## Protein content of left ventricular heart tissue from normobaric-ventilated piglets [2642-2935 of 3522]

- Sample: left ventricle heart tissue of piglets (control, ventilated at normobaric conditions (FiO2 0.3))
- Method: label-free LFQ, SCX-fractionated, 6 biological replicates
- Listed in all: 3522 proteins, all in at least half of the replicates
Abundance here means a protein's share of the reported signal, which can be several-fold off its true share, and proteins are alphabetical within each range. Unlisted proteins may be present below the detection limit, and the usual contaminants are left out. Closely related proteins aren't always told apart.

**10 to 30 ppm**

| gene or accession | name |
| --- | --- |
| A0A286ZIR5 | deleted |
| A0A286ZJ28 | deleted |
| A0A286ZVG0 | deleted |
| A0A286ZVN3 | Syntaxin-18 |
| A0A286ZYR0 | deleted |
| A0A287AA42 | Ig-like domain-containing protein |
| A0A287AFE3 | deleted |
| A0A287AH14 | deleted |
| A0A287ALB5 | Calponin-homology (CH) domain-containing protein |
| A0A287ASR3 | deleted |
| A0A287ATT7 | deleted |
| A0A287AYJ5 | deleted |
| A0A287B2G1 | deleted |
| A0A287B4H3 | FeS cluster biogenesis domain-containing protein |
| A0A287B9T2 | deleted |
| A0A287BDD9 | deleted |
| A0A287BSZ4 | deleted |
| A0A480RSB2 | Transport and Golgi organization protein 1 homolog isoform 1 |
| A0A480XMR2 | CDGSH iron-sulfur domain-containing protein 3, mitochondrial |
| A0A5G2QQG6 | deleted |
| A0A5G2QSW4 | deleted |
| ABCA9 | ATP binding cassette subfamily A member 9 |
| ACOX1 | Acyl-coenzyme A oxidase |
| ADAM10 | Disintegrin and metalloproteinase domain-containing protein 10 |
| ADISSP | Adipose-secreted signaling protein |
| AGO2 | Protein argonaute-2 (Argonaute2) (EC 3.1.26.n2) (Eukaryotic translation initiation factor 2C 2) (eIF-2C 2) (eIF2C 2) (Protein slicer) |
| AIDA | Axin interactor, dorsalization associated |
| AKAP13 | A-kinase anchor protein 13 |
| ALDH1A3 | Aldehyde dehydrogenase 1 family member A3 |
| ANKMY2 | Ankyrin repeat and MYND domain containing 2 (Ankyrin repeat and MYND domain-containing protein 2) |
| AP2A2 | AP-2 complex subunit alpha |
| APPL2 | Adaptor protein, phosphotyrosine interacting with PH domain and leucine zipper 2 |
| ARHGEF1 | Rho guanine nucleotide exchange factor 1 |
| ARID1A | AT-rich interaction domain 1A |
| ARID1B | AT-rich interaction domain 1B |
| ASB2 | Ankyrin repeat and SOCS box containing 2 |
| ATG7 | Ubiquitin-like modifier-activating enzyme ATG7 (Autophagy-related protein 7) |
| ATIC | Bifunctional purine biosynthesis protein ATIC (EC 2.1.2.3) (EC 3.5.4.10) (AICAR transformylase/inosine monophosphate cyclohydrolase) |
| ATP6V0D1 | V-type proton ATPase subunit |
| AZGP1 | Alpha-2-glycoprotein 1, zinc-binding |
| BAG5 | BAG cochaperone 5 (BAG family molecular chaperone regulator 5 isoform b) |
| BNIP1 | BCL2 interacting protein 1 |
| BORCS6 | BLOC-1-related complex subunit 6 |
| C4H1orf52 | Chromosome 4 C1orf52 homolog |
| C6H1orf50 | Chromosome 6 C1orf50 homolog |
| C9 | Complement C9 |
| CA14 | Carbonic anhydrase 14 |
| CACNA1S | Voltage-dependent L-type calcium channel subunit alpha |
| CARM1 | Histone-arginine methyltransferase CARM1 (EC 2.1.1.319) (Coactivator-associated arginine methyltransferase 1) (Protein arginine N-methyltransferase 4) |
| CASKIN2 | CASK interacting protein 2 |
| CCAR1 | Cell division cycle and apoptosis regulator 1 |
| CCDC12 | Coiled-coil domain containing 12 (Myosin light chain 3) |
| CCDC127 | Coiled-coil domain-containing protein 127 |
| CCDC6 | Coiled-coil domain containing 6 |
| CD93 | CD93 molecule (Complement component C1q receptor) (Complement component C1q receptor isoform X1) |
| CDC42EP1 | CDC42 effector protein 1 (Cdc42 effector protein 1 isoform X1) |
| CDC5L | Cell division cycle 5 like (Cell division cycle 5-like protein) |
| CDK5 | Protein kinase domain-containing protein |
| CDKN1B | Cyclin dependent kinase inhibitor 1B (p27Kip1) |
| CERS4 | Ceramide synthase 4 |
| CHMP2A | Charged multivesicular body protein 2A |
| CHMP4A | Charged multivesicular body protein 4A |
| CKAP5 | Cytoskeleton associated protein 5 |
| CLASP2 | Cytoplasmic linker associated protein 2 |
| CLPX | ATP-dependent clpX-like chaperone, mitochondrial |
| COPG2 | Coatomer subunit gamma |
| CORO7 | Coronin |
| CPSF6 | Cleavage and polyadenylation specificity factor subunit 6 |
| CTCF | CCCTC-binding factor |
| CTNNBL1 | Catenin beta like 1 |
| CUL1 | Cullin 1 |
| CUL4A | Cullin 4A |
| CYFIP2 | Cytoplasmic FMR1-interacting protein |
| DARS2 | Aspartyl-tRNA synthetase 2, mitochondrial |
| DCAF1 | DDB1 and CUL4 associated factor 1 |
| DCAF6 | DDB1 and CUL4 associated factor 6 |
| DDX18 | ATP-dependent RNA helicase (EC 3.6.4.13) |
| DDX42 | RNA helicase (EC 3.6.4.13) |
| DIP2B | Disco interacting B |
| DMAC2 | Distal membrane arm assembly component 2 |
| DNAAF5 | Dynein axonemal assembly factor 5 |
| DNAJC8 | DnaJ heat shock protein family (Hsp40) member C8 |
| DNLZ | DNL-type zinc finger |
| DPYD | Dihydropyrimidine dehydrogenase [NADP(+)] |
| DRG1 | Developmentally regulated GTP binding protein 1 |
| DRG2 | Developmentally regulated GTP binding protein 2 |
| DUT | Deoxyuridine 5'-triphosphate nucleotidohydrolase (dUTPase) (EC 3.6.1.23) (dUTP pyrophosphatase) |
| DYM | Dymeclin |
| EFEMP1 | EGF containing fibulin extracellular matrix protein 1 |
| EGLN1 | Egl-9 family hypoxia inducible factor 1 |
| EHBP1L1 | EH domain binding protein 1 like 1 |
| EHD3 | EH domain containing 3 |
| EIF1AX | Eukaryotic translation initiation factor 4C |
| EIF2B5 | eIF-2B GDP-GTP exchange factor subunit epsilon |
| ELAC2 | Zinc phosphodiesterase ELAC protein 2 (EC 3.1.26.11) (ElaC homolog protein 2) (Ribonuclease Z 2) (tRNA 3 endonuclease 2) (tRNase Z 2) |
| EOGT | EGF domain specific O-linked N-acetylglucosamine transferase |
| ERGIC1 | Endoplasmic reticulum-Golgi intermediate compartment protein |
| ERI3 | ERI1 exoribonuclease family member 3 |
| ETF1 | Eukaryotic peptide chain release factor subunit 1 |
| EXOC3 | Exocyst complex component 3 |
| F1RZA4 | E3 ubiquitin-protein ligase RNF213 |
| F1S1G1 | deleted |
| F1S2U6 | Acyl-CoA:lysophosphatidylglycerol acyltransferase 1 |
| F1SBY8 | deleted |
| F1SK83 | WH2 domain-containing protein |
| F1ST49 | deleted |
| F1STE8 | deleted |
| F6Q4L6 | deleted |
| FAF2 | FAS-associated factor 2 isoform X1 (FAS-associated factor 2 isoform X2) (Fas associated factor family member 2) |
| FAM114A1 | Family with sequence similarity 114 member A1 |
| FBXO6 | F-box protein 6 |
| FCGRT | Fc gamma receptor and transporter (Neonatal Fc receptor) |
| FTO | Alpha-ketoglutarate-dependent dioxygenase FTO |
| G6PD | Glucose-6-phosphate 1-dehydrogenase (EC 1.1.1.49) |
| GADD45GIP1 | Large ribosomal subunit protein mL64 (39S ribosomal protein L59, mitochondrial) (Growth arrest and DNA damage-inducible proteins-interacting protein 1) |
| GBA1 | Lysosomal acid glucosylceramidase |
| GDE1 | Glycerophosphodiester phosphodiesterase 1 (Glycerophosphodiester phosphodiesterase 1 isoform 3) |
| GFM2 | Ribosome-releasing factor 2, mitochondrial (RRF2mt) (Elongation factor G 2, mitochondrial) (EF-G2mt) (mEF-G 2) |
| GHDC | GH3 domain containing |
| GIT2 | GIT ArfGAP 2 |
| GLIPR2 | GLI pathosis related 2 |
| GMFB | Glia maturation factor |
| GNS | N-acetylglucosamine-6-sulfatase (EC 3.1.6.14) (Glucosamine-6-sulfatase) |
| GOLGA2 | Golgin subfamily A conserved domain-containing protein |
| GOLGA5 | Golgin subfamily A member 5 (Golgin-84) |
| GOLM1 | Golgi membrane protein 1 |
| GOLPH3 | Golgi phosphoprotein 3 (Golgi phosphoprotein 3 (Coat-protein)) |
| GTF3C4 | General transcription factor 3C polypeptide 4 (Ral transcription factor IIIC subunit 4) |
| GUCY1A1 | guanylate cyclase (EC 4.6.1.2) |
| HARS2 | histidine--tRNA ligase (EC 6.1.1.21) (Histidyl-tRNA synthetase) |
| HAX1 | HCLS1-associated protein X-1 (HS1-associating protein X-1) |
| HEBP2 | Heme binding protein 2 |
| HEXA | Beta-hexosaminidase (EC 3.2.1.52) |
| HNRNPUL1 | Heteroous nuclear ribonucleoprotein U like 1 |
| HPCAL1 | Hippocalcin-like protein 1 |
| HTATSF1 | HIV-1 Tat specific factor 1 |
| I3LDD9 | deleted |
| I3LLF3 | deleted |
| I3LUL6 | E3 UFM1-protein ligase 1 (E3 UFM1-protein transferase 1) |
| INTS3 | Integrator complex subunit 3 |
| IPO9 | Importin 9 |
| K9IWA3 | deleted |
| KHDRBS1 | KH RNA binding domain containing, signal transduction associated 1 |
| KLC4 | Kinesin light chain |
| KLHL31 | Kelch like family member 31 (Kelch-like protein 31 isoform X1) |
| LAD1 | Ladinin 1 |
| LBR | Delta(14)-sterol reductase LBR |
| LIPE | Hormone-sensitive lipase |
| LOC110255360 | VLIG-type G domain-containing protein |
| LRBA | LPS responsive beige-like anchor protein |
| LRRC10 | Leucine rich repeat containing 10 |
| LSM6 | LSM6 homolog, U6 small nuclear RNA and mRNA degradation associated |
| LSM8 | U6 snRNA-associated Sm-like protein LSm8 |
| LSS | Terpene cyclase/mutase family member (EC 5.4.99.-) |
| LUC7L3 | LUC7 like 3 pre-mRNA splicing factor |
| MAN2C1 | alpha-mannosidase (EC 3.2.1.24) |
| MAP1S | Microtubule associated protein 1S |
| MARS2 | Methionine--tRNA ligase, mitochondrial (EC 6.1.1.10) (Methionyl-tRNA synthetase 2) (Mitochondrial methionyl-tRNA synthetase) |
| MEF2D | Myocyte enhancer factor 2D (Myocyte-specific enhancer factor 2D isoform X1) (Myocyte-specific enhancer factor 2D isoform X3) |
| MFAP5 | Microfibril associated protein 5 |
| MFGE8 | Lactadherin |
| MIEF2 | Mitochondrial elongation factor 2 |
| MME | Membrane metalloendopeptidase |
| MPP7 | MAGUK p55 scaffold protein 7 |
| MRM3 | Mitochondrial rRNA methyltransferase 3 |
| MRPL19 | Large ribosomal subunit protein bL19m (39S ribosomal protein L19, mitochondrial) |
| MRPL4 | Mitochondrial ribosomal protein L4 |
| MRPL46 | Large ribosomal subunit protein mL46 (39S ribosomal protein L46, mitochondrial) |
| MRPL54 | Large ribosomal subunit protein mL54 |
| MRPL9 | Large ribosomal subunit protein bL9m (39S ribosomal protein L9, mitochondrial) |
| MRPS10 | Small ribosomal subunit protein uS10m (28S ribosomal protein S10, mitochondrial) |
| MRPS34 | Mitochondrial ribosomal protein S34 |
| MRRF | Mitochondrial ribosome recycling factor |
| MTCH1 | Mitochondrial carrier 1 |
| MTHFR | Methylenetetrahydrofolate reductase (EC 1.5.1.53) |
| MUL1 | RING-type E3 ubiquitin transferase (EC 2.3.2.27) |
| MX2 | Interferon-induced GTP-binding protein Mx2 |
| MYO18B | Myosin XVIIIB |
| MYO1B | Myosin IB |
| NAGA | Alpha-galactosidase (EC 3.2.1.-) |
| NDRG3 | NDRG family member 3 (Protein NDRG3 isoform X3) (Protein NDRG3 isoform a) |
| NEK9 | NIMA related kinase 9 |
| NSD3 | Nuclear receptor binding SET domain protein 3 |
| NTPCR | Nucleoside-triphosphatase, cancer-related |
| NUP160 | Nucleoporin 160 |
| PCBD2 | 4a-hydroxytetrahydrobiopterin dehydratase (EC 4.2.1.96) |
| PDCD6 | Programmed cell death 6 |
| PDE4D | Phosphodiesterase (EC 3.1.4.-) |
| PDLIM7 | PDZ and LIM domain 7 |
| PIGT | Phosphatidylinositol glycan anchor biosynthesis class T |
| PLPP3 | Phospholipid phosphatase 3 |
| PMAP23 | Antibacterial peptide PMAP-23 |
| PML | PML nuclear body scaffold |
| PNP | Purine nucleoside phosphorylase (EC 2.4.2.1) (Inosine-guanosine phosphorylase) |
| POGLUT3 | KDEL motif-containing protein 2 (Protein O-glucosyltransferase 3) |
| PON1 | Paraoxonase (EC 3.1.1.2) |
| PON2 | Paraoxonase (EC 3.1.1.2) |
| PPARGC1A | Peroxisome proliferator-activated receptor gamma coactivator 1-alpha |
| PPFIBP1 | PPFIA binding protein 1 |
| PPIL3 | Peptidyl-prolyl cis-trans isomerase (PPIase) (EC 5.2.1.8) |
| PPM1G | Protein phosphatase, Mg2+/Mn2+ dependent 1G |
| PPP1R12C | Protein phosphatase 1 regulatory subunit |
| PPP1R3D | Protein phosphatase 1 regulatory subunit |
| PPP2R5C | Serine/threonine-protein phosphatase 2A 56 kDa regulatory subunit |
| PPP3CA | Serine/threonine-protein phosphatase (EC 3.1.3.16) |
| PPP6R1 | Protein phosphatase 6 regulatory subunit 1 |
| PRKAG3 | 5'-AMP-activated protein kinase subunit gamma-3 |
| PTBP2 | Polypyrimidine tract binding protein 2 |
| PTER | Phosphotriesterase-related protein (Parathion hydrolase-related protein) |
| PTGFRN | Prostaglandin F2 receptor inhibitor |
| PTGIS | Prostaglandin I2 synthase |
| PTP4A2 | Protein tyrosine phosphatase 4A2 |
| PTPN23 | Protein tyrosine phosphatase non-receptor type 23 |
| PYCARD | Apoptosis-associated speck-like protein containing a CARD (Apoptosis-associated speck-like protein containing a CARD isoform a) (PYD and CARD domain containing) |
| QRSL1 | Glutamyl-tRNA(Gln) amidotransferase subunit A, mitochondrial (Glu-AdT subunit A) (EC 6.3.5.7) (Glutaminyl-tRNA synthase-like protein 1) |
| R4JU57 | deleted |
| RAB35 | RAB35, member RAS onco family |
| RAB8A | RAB8A, member RAS onco family |
| RAP1GDS1 | Rap1 GTPase-GDP dissociation stimulator 1 |
| RBKS | Ribokinase (RK) (EC 2.7.1.15) |
| RBM25 | RNA binding motif protein 25 |
| RBM39 | RNA binding motif protein 39 (RNA-binding protein 39 isoform a) |
| RETREG3 | Reticulophagy regulator family member 3 |
| RHOG | RHOG (Ras homolog family member G) |
| RNPEP | Aminopeptidase B isoform a (Arginyl aminopeptidase) |
| ROCK2 | Rho-associated protein kinase 2 |
| RPUSD4 | RNA pseudouridine synthase D4 (RNA pseudouridylate synthase domain-containing protein 4) |
| RRM2B | Ribonucleotide reductase regulatory TP53 inducible subunit M2B |
| RYR3 | Ryanodine receptor 3 |
| SAFB | Scaffold attachment factor B |
| SAMHD1 | Deoxynucleoside triphosphate triphosphohydrolase SAMHD1 |
| SEC23IP | SEC23 interacting protein |
| SEPHS2 | Selenide, water dikinase 2 |
| SF3A3 | Splicing factor 3a subunit 3 |
| SF3B2 | Splicing factor 3b subunit 2 |
| SLA-DMA | Major histocompatibility complex, class II, DM alpha (SLA-DM alpha chain) |
| SLC29A1 | Solute carrier family 29 member 1 (Augustine blood group) |
| SLC3A2 | Solute carrier family 3 member 2 |
| SMARCC2 | SWI/SNF related, matrix associated, actin dependent regulator of chromatin subfamily c member 2 |
| SMC3 | Structural maintenance of chromosomes protein |
| SNCA | Alpha-synuclein |
| SNRPA1 | Small nuclear ribonucleoprotein polypeptide A' |
| SNRPE | Small nuclear ribonucleoprotein E |
| SORBS3 | Sorbin and SH3 domain containing 3 |
| SRP54 | Signal recognition particle 54 kDa protein (EC 3.6.5.-) |
| SRPK2 | SRSF protein kinase 2 |
| SRR | L-serine ammonia-lyase (EC 4.3.1.17) |
| SRSF4 | Serine and arginine rich splicing factor 4 (Serine/arginine-rich splicing factor 4 isoform X1) |
| STRN4 | Striatin 4 |
| STT3B | dolichyl-diphosphooligosaccharide--protein glycotransferase (EC 2.4.99.18) |
| STUB1 | STIP1 homology and U-box containing protein 1 |
| STXBP1 | Syntaxin binding protein 1 |
| TANC1 | Tetratricopeptide repeat, ankyrin repeat and coiled-coil containing 1 |
| TANGO2 | Transport and golgi organization 2 homolog |
| TBCE | Tubulin-specific chaperone E (Tubulin-folding cofactor E) |
| TEFM | Transcription elongation factor, mitochondrial |
| THYN1 | Thymocyte nuclear protein 1 |
| TIMM22 | Mitochondrial import inner membrane translocase subunit TIM22 |
| TMBIM6 | Bax inhibitor 1 |
| TNXB | Tenascin XB |
| TOR1A | Torsin |
| TP53RK | non-specific serine/threonine protein kinase (EC 2.7.11.1) |
| TRA2B | Transformer 2 beta homolog |
| TRAPPC12 | Trafficking protein particle complex subunit 12 |
| TWF1 | Twinfilin actin binding protein 1 |
| UBE2G1 | Ubiquitin conjugating enzyme E2 G1 |
| UBE2H | Ubiquitin conjugating enzyme E2 H |
| UBE2R2 | Ubiquitin conjugating enzyme E2 R2 |
| UBE4A | Ubiquitin conjugation factor E4 (EC 2.3.2.27) (RING-type E3 ubiquitin transferase E4) |
| UCKL1 | Uridine-cytidine kinase (EC 2.7.1.48) |
| UPF1 | UPF1 RNA helicase and ATPase |
| UROD | Uroporphyrinogen decarboxylase (EC 4.1.1.37) |
| USP24 | ubiquitinyl hydrolase 1 (EC 3.4.19.12) |
| VAC14 | Protein VAC14 homolog |
| VIPAS39 | Spermatogenesis-defective protein 39 homolog |
| VPS26C | VPS26 endosomal protein sorting factor C |
| VPS45 | Vacuolar protein sorting 45 homolog |
| XDH | Xanthine dehydrogenase |
| XPO7 | Exportin 7 |
| YARS2 | Tyrosine--tRNA ligase (EC 6.1.1.1) (Tyrosyl-tRNA synthetase) |
| YIF1B | Protein YIF1 |
| ZC3H18 | Zinc finger CCCH-type containing 18 |
| ZCCHC8 | Zinc finger CCHC domain-containing protein 8 (TRAMP-like complex RNA-binding factor ZCCHC8) |
| ZPR1 | ZPR1 zinc finger |

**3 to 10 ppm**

| symbol | name |
| --- | --- |
| COA1 | Cytochrome c oxidase assembly factor 1 |
| EXOC6B | Exocyst complex component |
| GALNS | N-acetylgalactosamine-6-sulfatase |
| GNA13 | G protein subunit alpha 13 |
| PCDH1 | Protocadherin 1 |
| PI4KA | 1-phosphatidylinositol 4-kinase (EC 2.7.1.67) |
| RAB9A | RAB9A, member RAS onco family |
| SRSF10 | Serine and arginine rich splicing factor 10 |
| TARS3 | threonine--tRNA ligase (EC 6.1.1.3) (Threonyl-tRNA synthetase) |
| XPOT | Exportin-T (Exportin(tRNA)) (tRNA exportin) |